Formate acetyltransferase (ZMO1570), Zymomonas mobilis

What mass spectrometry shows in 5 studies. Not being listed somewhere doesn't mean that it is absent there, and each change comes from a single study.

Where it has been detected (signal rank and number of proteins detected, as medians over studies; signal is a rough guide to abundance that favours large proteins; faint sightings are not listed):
cultured cells	#160 of 1500 (5 studies, 130 to 220)

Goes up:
100% hydrolysate vs minimal medium [Zymomonas mobilis ZM4 cultures grown anaerobically]: 2.8× (n=3)

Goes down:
oxygen exposure for 60 min vs anaerobic time zero [Zymomonas mobilis ZM4 cultures in minimal glucose medium]: 1.7× (n=3)
oxygen exposure for 120 min vs anaerobic time zero [Zymomonas mobilis ZM4 cultures in minimal glucose medium]: 3.1× (n=3)
cellobiose-adapted growth vs glucose growth [cell pellets of Zymomonas mobilis ZM4 expressing Caulobacter crescentus glycosyl hydrolase GH3]: 2.3× (n=3)
sucrose-adapted growth vs glucose growth [cell pellets of Zymomonas mobilis ZM4 expressing Caulobacter crescentus glycosyl hydrolase GH3]: 1.5× (n=3)
aerobic vs anaerobic growth, rich medium, growth phase [Zymomonas mobilis ZM4 cells grown in rich medium with glucose]: 5.2× (n=3)
aerobic vs anaerobic growth, rich medium, stationary phase [Zymomonas mobilis ZM4 cells grown in rich medium with glucose]: 6× (n=3)
ammonium-limited shift to N2 fixation (2 h) vs ammonium-replete control at 2 h [anaerobic minimal-medium cultures of Zymomonas mobilis ZM4 grown on glucose]: 1.9× (n=2)